Transport and golgi organization 13, isoform F (Tango13), Drosophila melanogaster

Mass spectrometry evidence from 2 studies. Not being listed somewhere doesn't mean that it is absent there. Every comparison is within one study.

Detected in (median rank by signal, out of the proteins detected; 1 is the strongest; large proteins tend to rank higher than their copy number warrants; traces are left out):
- male accessory gland	no. 630 of 1500 (1 study)

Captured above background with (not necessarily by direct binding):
- NeutrAvidin pull-downs of biotinylated proteins from fat body of Drosophila melanogaster larvae 6 h after wing imaginal disc ablation; Golgi Mgat2-TurboID vs cytosolic V5-TurboID labeling: 4.8-fold (n=3)
- NeutrAvidin pull-downs of biotinylated proteins from fat body of Drosophila melanogaster larvae 6 h after wing imaginal disc ablation; ER BirA*G3-ER vs cytosolic V5-TurboID labeling: 6.9-fold (n=3)
- NeutrAvidin pull-downs of biotinylated proteins from fat body of non-ablated Drosophila melanogaster larvae, sampled at the 6 h time point; Golgi Mgat2-TurboID vs lacZ without TurboID: quantified only in Golgi Mgat2-TurboID (n=3)